Mytilus galloprovincialis MGAL_10B070807 – Translation initiation factor 5A [A0A8B6BUC5]

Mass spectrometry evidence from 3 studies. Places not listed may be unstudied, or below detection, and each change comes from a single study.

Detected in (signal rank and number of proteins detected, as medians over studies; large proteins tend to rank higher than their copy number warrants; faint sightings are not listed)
gill — #280 of 3600 (1 study)
hemocytes — #210 of 1100 (1 study)
oocytes — #400 of 2700 (1 study)